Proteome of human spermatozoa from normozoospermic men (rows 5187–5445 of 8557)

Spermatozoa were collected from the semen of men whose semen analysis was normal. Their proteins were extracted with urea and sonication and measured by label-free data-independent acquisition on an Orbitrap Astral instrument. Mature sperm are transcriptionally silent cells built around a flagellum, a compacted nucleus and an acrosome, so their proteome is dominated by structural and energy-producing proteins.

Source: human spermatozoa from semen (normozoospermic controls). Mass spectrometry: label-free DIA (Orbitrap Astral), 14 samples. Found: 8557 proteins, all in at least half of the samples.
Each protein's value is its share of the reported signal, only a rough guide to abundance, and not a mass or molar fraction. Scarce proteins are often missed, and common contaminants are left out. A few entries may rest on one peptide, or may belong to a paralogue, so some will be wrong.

symbol	protein	share (ppm)	found in
ZDHHC11	Palmitoyltransferase ZDHHC11	11	14/14
UBE2Q1	Ubiquitin-conjugating enzyme E2 Q1	11	14/14
RANBP3	Ran-binding protein 3	11	14/14
SEC61G	Protein transport protein Sec61 subunit gamma	11	14/14
RRP12	RRP12-like protein	11	14/14
LGMN	Legumain	11	14/14
FBXL8	F-box/LRR-repeat protein 8	11	14/14
SLC4A1	Band 3 anion transport protein	11	14/14
TTI1	TELO2-interacting protein 1 homolog	11	14/14
DOCK11	Dedicator of cytokinesis protein 11	11	14/14
IKBKG	NF-kappa-B essential modulator	11	14/14
SNX33	Sorting nexin-33	11	14/14
RBM17	Splicing factor 45	11	13/14
NDUFS6	NADH dehydrogenase [ubiquinone] iron-sulfur protein 6, mitochondrial	11	14/14
RPAP2	Putative RNA polymerase II subunit B1 CTD phosphatase RPAP2	11	14/14
CTAGE1	cTAGE family member 2	11	14/14
ENTPD6	Ectonucleoside triphosphate diphosphohydrolase 6	11	14/14
CDRT4	CMT1A duplicated region transcript 4 protein	11	14/14
NMT2	Glycylpeptide N-tetradecanoyltransferase 2	11	14/14
POTEI	POTE ankyrin domain family member I	11	14/14
ASAP2	Arf-GAP with SH3 domain, ANK repeat and PH domain-containing protein 2	11	14/14
CC2D1A	Coiled-coil and C2 domain-containing protein 1A	11	14/14
ARRDC1	Arrestin domain-containing protein 1	11	14/14
DESI1	Desumoylating isopeptidase 1	11	13/14
CRYBG1	Beta/gamma crystallin domain-containing protein 1	11	14/14
PRPF6	Pre-mRNA-processing factor 6	11	14/14
ACOT4	Peroxisomal succinyl-coenzyme A thioesterase	11	14/14
RIIAD1	RIIa domain-containing protein 1	11	14/14
POLR2H	DNA-directed RNA polymerases I, II, and III subunit RPABC3	11	14/14
TMPRSS11B	Transmembrane protease serine 11B	11	13/14
NCAPD3	Condensin-2 complex subunit D3	11	14/14
TRMT10C	tRNA methyltransferase 10 homolog C	11	14/14
FAM136A	Protein FAM136A	11	13/14
CDS2	Phosphatidate cytidylyltransferase 2	11	14/14
AGA	N(4)-(beta-N-acetylglucosaminyl)-L-asparaginase	11	14/14
HP	Haptoglobin	11	12/14
RNF40	E3 ubiquitin-protein ligase BRE1B	11	14/14
PLEKHA2	Pleckstrin homology domain-containing family A member 2	11	14/14
MADD	MAP kinase-activating death domain protein	11	14/14
PIGH	Phosphatidylinositol N-acetylglucosaminyltransferase subunit H	11	14/14
VPS37B	Vacuolar protein sorting-associated protein 37B	11	14/14
EWSR1	RNA-binding protein EWS	11	14/14
DVL1	Segment polarity protein dishevelled homolog DVL-1	11	14/14
NDUFAF7	Protein arginine methyltransferase NDUFAF7, mitochondrial	11	14/14
IREB2	Iron-responsive element-binding protein 2	11	14/14
DENND3	DENN domain-containing protein 3	11	14/14
RALY	RNA-binding protein Raly	11	14/14
GID4	Glucose-induced degradation protein 4 homolog	11	14/14
STK3	Serine/threonine-protein kinase 3	11	14/14
SLC35A5	UDP-sugar transporter protein SLC35A5	11	13/14
GIMAP1	GTPase IMAP family member 1	11	9/14
RWDD4	RWD domain-containing protein 4	11	14/14
WNT5A	Protein Wnt-5a	11	14/14
NCK1	SH2/SH3 adapter protein NCK1	11	14/14
CAMK2G	Calcium/calmodulin-dependent protein kinase type II subunit gamma	11	14/14
WAPL	Wings apart-like protein homolog	11	14/14
TLCD4	TLC domain-containing protein 4	11	14/14
TRPM8	Transient receptor potential cation channel subfamily M member 8	11	14/14
LAMTOR2	Ragulator complex protein LAMTOR2	11	14/14
FERMT2	Fermitin family homolog 2	11	14/14
HPS6	BLOC-2 complex member HPS6	11	14/14
IFI16	Gamma-interferon-inducible protein 16	11	12/14
FNBP1L	Formin-binding protein 1-like	11	14/14
ANGPT1	Angiopoietin-1	11	14/14
FAM24B	Protein FAM24B	11	14/14
SLC22A16	Solute carrier family 22 member 16	11	14/14
DNAJC2	DnaJ homolog subfamily C member 2	11	14/14
ATP9A	Probable phospholipid-transporting ATPase IIA	11	14/14
MSMO1	Methylsterol monooxygenase 1	11	14/14
EMC10	ER membrane protein complex subunit 10	11	14/14
UBR2	E3 ubiquitin-protein ligase UBR2	11	14/14
PPP4R3A	Serine/threonine-protein phosphatase 4 regulatory subunit 3A	11	14/14
SMC1B	Structural maintenance of chromosomes protein 1B	11	14/14
AMFR	E3 ubiquitin-protein ligase AMFR	11	14/14
LUC7L3	Luc7-like protein 3	11	14/14
POFUT1	GDP-fucose protein O-fucosyltransferase 1	11	14/14
HSD11B2	11-beta-hydroxysteroid dehydrogenase type 2	11	14/14
YTHDC2	3'-5' RNA helicase YTHDC2	11	14/14
MRPL1	Large ribosomal subunit protein uL1m	11	14/14
AGRP	Agouti-related protein	11	14/14
CLSTN2	Calsyntenin-2	11	14/14
ULBP2	UL16-binding protein 2	11	14/14
A6NNC1	Putative POM121-like protein 1-like	11	14/14
CD44	CD44 antigen	11	14/14
GPX3	Glutathione peroxidase 3	11	14/14
FBXL15	F-box/LRR-repeat protein 15	11	14/14
ORC3	Origin recognition complex subunit 3	11	14/14
HACD2	Very-long-chain (3R)-3-hydroxyacyl-CoA dehydratase 2	11	14/14
C3orf22	Uncharacterized protein C3orf22	11	13/14
CLCN3	H(+)/Cl(-) exchange transporter 3	11	14/14
STN1	CST complex subunit STN1	11	14/14
S100A16	Protein S100-A16	11	14/14
MVB12A	Multivesicular body subunit 12A	11	14/14
MCU	Calcium uniporter protein, mitochondrial	11	14/14
BCL10	B-cell lymphoma/leukemia 10	11	14/14
SHC1	SHC-transforming protein 1	11	14/14
RPGRIP1L	Protein fantom	11	13/14
ACYP1	Acylphosphatase-1	11	14/14
PGM2	Phosphopentomutase	11	14/14
RRAS2	Ras-related protein R-Ras2	11	14/14
OSBPL2	Oxysterol-binding protein-related protein 2	11	14/14
POMP	Proteasome maturation protein	11	14/14
ILF3	Interleukin enhancer-binding factor 3	11	14/14
UCK1	Uridine-cytidine kinase 1	11	14/14
SLC7A5	Large neutral amino acids transporter small subunit 1	11	14/14
SLC31A1	High affinity copper uptake protein 1	11	14/14
STK40	Serine/threonine-protein kinase 40	11	13/14
PRAMEF22/PRAMEF19/PRAMEF18	PRAME family member 22	11	13/14
BAIAP2L1	BAR/IMD domain-containing adapter protein 2-like 1	11	14/14
TOMM70	Mitochondrial import receptor subunit TOM70	11	14/14
FAIM	Fas apoptotic inhibitory molecule 1	11	14/14
BMI1	Polycomb complex protein BMI-1	11	14/14
CEP120	Centrosomal protein of 120 kDa	11	14/14
MFI	Protein MFI	11	13/14
NAA30	N-alpha-acetyltransferase 30	11	14/14
DHRS2	Dehydrogenase/reductase SDR family member 2, mitochondrial	11	14/14
FAM186A	Protein FAM186A	11	14/14
CCDC88C	Protein Daple	11	14/14
UBE2G1	Ubiquitin-conjugating enzyme E2 G1	11	14/14
CRISP3	Cysteine-rich secretory protein 3	11	14/14
TMOD2	Tropomodulin-2	11	14/14
GRIPAP1	GRIP1-associated protein 1	11	14/14
TPD52L3	Tumor protein D55	11	13/14
SCIN	Scinderin	11	14/14
PTN	Pleiotrophin	11	13/14
MB	Myoglobin	11	14/14
ALLC	Probable inactive allantoicase	11	11/14
TRIM55	Tripartite motif-containing protein 55	11	14/14
ECD	Protein ecdysoneless homolog	11	14/14
TACC1	Transforming acidic coiled-coil-containing protein 1	11	14/14
PTCD3	Small ribosomal subunit protein mS39	11	14/14
PARP9	Protein mono-ADP-ribosyltransferase PARP9	11	14/14
CIMIP6	Ciliary microtubule inner protein 6	11	14/14
PISD	Phosphatidylserine decarboxylase proenzyme, mitochondrial	11	14/14
LRRC28	Leucine-rich repeat-containing protein 28	11	14/14
TANC2	Protein TANC2	11	14/14
RNF133	E3 ubiquitin-protein ligase RNF133	11	14/14
CDR2	Cerebellar degeneration-related protein 2	11	12/14
SLC16A10	Monocarboxylate transporter 10	11	14/14
NKTR	NK-tumor recognition protein	11	14/14
DCPS	m7GpppX diphosphatase	11	14/14
DNAJC19	Mitochondrial import inner membrane translocase subunit TIM14	11	14/14
CCNYL1	Cyclin-Y-like protein 1	11	14/14
ARHGEF11	Rho guanine nucleotide exchange factor 11	11	14/14
ADCK1	AarF domain-containing protein kinase 1	11	14/14
POF1B	Protein POF1B	11	14/14
NOP56	Nucleolar protein 56	11	14/14
STRN3	Striatin-3	11	14/14
DPH5	Diphthine methyl ester synthase	11	14/14
OTUD7B	OTU domain-containing protein 7B	11	14/14
BECN1	Beclin-1	11	14/14
GALNT12	Polypeptide N-acetylgalactosaminyltransferase 12	11	14/14
SI	Sucrase-isomaltase, intestinal	11	14/14
PDE9A	High affinity cGMP-specific 3',5'-cyclic phosphodiesterase 9A	11	14/14
SETD7	Histone-lysine N-methyltransferase SETD7	11	14/14
PPP2R2D	Serine/threonine-protein phosphatase 2A 55 kDa regulatory subunit B delta isoform	11	13/14
NFKBIA	NF-kappa-B inhibitor alpha	11	14/14
DCP1A	mRNA-decapping enzyme 1A	11	14/14
PPP1R11	E3 ubiquitin-protein ligase PPP1R11	11	14/14
RIPK2	Receptor-interacting serine/threonine-protein kinase 2	11	14/14
CEMIP2	Cell surface hyaluronidase CEMIP2	11	14/14
QPCTL	Glutaminyl-peptide cyclotransferase-like protein	11	14/14
MRPS35	Small ribosomal subunit protein mS35	11	14/14
RNF141	RING finger protein 141	11	14/14
DHPS	Deoxyhypusine synthase	11	14/14
RDH13	Retinol dehydrogenase 13	11	14/14
RABGAP1L	Rab GTPase-activating protein 1-like	11	14/14
TJP1	Tight junction protein 1	11	13/14
MCM2	DNA replication licensing factor MCM2	11	14/14
TXNDC15	Thioredoxin domain-containing protein 15	11	14/14
UBR7	Putative E3 ubiquitin-protein ligase UBR7	11	14/14
TNK1	Non-receptor tyrosine-protein kinase TNK1	11	14/14
ANKRD26P1	Putative ankyrin repeat domain-containing protein 26-like protein	11	14/14
HS2ST1	Heparan sulfate 2-O-sulfotransferase 1	11	14/14
DNAJC4	DnaJ homolog subfamily C member 4	11	14/14
ACP5	Tartrate-resistant acid phosphatase type 5	11	14/14
CADPS	Calcium-dependent secretion activator 1	11	14/14
FGG	Fibrinogen gamma chain	11	13/14
TNFAIP8	Tumor necrosis factor alpha-induced protein 8	11	14/14
TMEM9	Proton-transporting V-type ATPase complex assembly regulator TMEM9	11	14/14
EPB41L1	Band 4.1-like protein 1	11	14/14
RAB29	Ras-related protein Rab-7L1	11	14/14
TAP1	Antigen peptide transporter 1	11	14/14
CFAP298	Cilia- and flagella-associated protein 298	11	13/14
EMC8	ER membrane protein complex subunit 8	10	14/14
DPP9	Dipeptidyl peptidase 9	10	14/14
TBX1	T-box transcription factor TBX1	10	13/14
PPFIA1	Liprin-alpha-1	10	14/14
NECAP2	Adaptin ear-binding coat-associated protein 2	10	14/14
SGSH	N-sulphoglucosamine sulphohydrolase	10	13/14
SNAP91	Clathrin coat assembly protein AP180	10	14/14
DEUP1	Deuterosome assembly protein 1	10	14/14
TIMP2	Metalloproteinase inhibitor 2	10	14/14
SUN2	SUN domain-containing protein 2	10	14/14
STK38	Serine/threonine-protein kinase 38	10	14/14
ST3GAL1	CMP-N-acetylneuraminate-beta-galactosamide-alpha-2,3-sialyltransferase 1	10	14/14
VWA8	von Willebrand factor A domain-containing protein 8	10	14/14
PPIP5K1	Inositol hexakisphosphate and diphosphoinositol-pentakisphosphate kinase 1	10	14/14
TRIM2	Tripartite motif-containing protein 2	10	14/14
GPN1	GPN-loop GTPase 1	10	13/14
NUMB	Protein numb homolog	10	14/14
TTC28	Tetratricopeptide repeat protein 28	10	14/14
CMTM3	CKLF-like MARVEL transmembrane domain-containing protein 3	10	14/14
PIGX	GPI alpha-1,4-mannosyltransferase I, stabilizing subunit	10	14/14
DENR	Density-regulated protein	10	14/14
MLF2	Myeloid leukemia factor 2	10	14/14
SERPING1	Plasma protease C1 inhibitor	10	14/14
MARCKS	Myristoylated alanine-rich C-kinase substrate	10	14/14
CYP4F22	Ultra-long-chain fatty acid omega-hydroxylase	10	12/14
IDUA	Alpha-L-iduronidase	10	14/14
TMEM9B	Transmembrane protein 9B	10	14/14
RMDN3	Regulator of microtubule dynamics protein 3	10	14/14
SRSF7	Serine/arginine-rich splicing factor 7	10	12/14
VMA12	Vacuolar ATPase assembly protein VMA12	10	14/14
TANGO6	Transport and Golgi organization protein 6 homolog	10	14/14
PODXL	Podocalyxin	10	14/14
IGFBP5	Insulin-like growth factor-binding protein 5	10	14/14
SARG	Specifically androgen-regulated gene protein	10	14/14
JMJD7	Bifunctional peptidase and (3S)-lysyl hydroxylase JMJD7	10	14/14
FYCO1	FYVE and coiled-coil domain-containing protein 1	10	14/14
SLC9A2	Sodium/hydrogen exchanger 2	10	14/14
DCK	Deoxycytidine kinase	10	14/14
SLC9A1	Sodium/hydrogen exchanger 1	10	14/14
CCDC22	Coiled-coil domain-containing protein 22	10	14/14
TTC5	Tetratricopeptide repeat protein 5	10	14/14
RAPGEF2	Rap guanine nucleotide exchange factor 2	10	14/14
TPD52	Tumor protein D52	10	14/14
CASP4	Caspase-4	10	14/14
ART5	Ecto-ADP-ribosyltransferase 5	10	14/14
HSP90AA2P	Heat shock protein HSP 90-alpha A2	10	13/14
C1GALT1	Glycoprotein-N-acetylgalactosamine 3-beta-galactosyltransferase 1	10	14/14
EPDR1	Mammalian ependymin-related protein 1	10	14/14
TRMT5	tRNA (guanine(37)-N(1))-methyltransferase	10	14/14
DGKH	Diacylglycerol kinase eta	10	14/14
WDR38	WD repeat-containing protein 38	10	14/14
CDC42BPG	Serine/threonine-protein kinase MRCK gamma	10	14/14
FGD4	FYVE, RhoGEF and PH domain-containing protein 4	10	14/14
RIOK3	Serine/threonine-protein kinase RIO3	10	13/14
DNAH11	Dynein axonemal heavy chain 11	10	14/14
AZIN2	Antizyme inhibitor 2	10	13/14
PTAR1	Protein prenyltransferase alpha subunit repeat-containing protein 1	10	14/14
TMEM50A	Transmembrane protein 50A	10	14/14
RSPRY1	RING finger and SPRY domain-containing protein 1	10	14/14
UBR3	E3 ubiquitin-protein ligase UBR3	10	14/14
GPC3	Glypican-3	10	14/14
RPGRIP1	X-linked retinitis pigmentosa GTPase regulator-interacting protein 1	10	14/14
WDR45B	WD repeat domain phosphoinositide-interacting protein 3	10	14/14
RBBP7	Histone-binding protein RBBP7	10	14/14
SLC2A8	Solute carrier family 2, facilitated glucose transporter member 8	10	14/14
MYO18A	Unconventional myosin-XVIIIa	10	14/14
B4GALT4	Beta-1,4-galactosyltransferase 4	10	14/14
PUF60	Poly(U)-binding-splicing factor PUF60	10	14/14
ZNF451	E3 SUMO-protein ligase ZNF451	10	14/14
UBFD1	Ubiquitin domain-containing protein UBFD1	10	14/14
FAM83F	Protein FAM83F	10	14/14
USP30	Ubiquitin carboxyl-terminal hydrolase 30	10	14/14
HIP1R	Huntingtin-interacting protein 1-related protein	10	14/14
C1QTNF1	Complement C1q tumor necrosis factor-related protein 1	10	13/14
UBA2	SUMO-activating enzyme subunit 2	10	14/14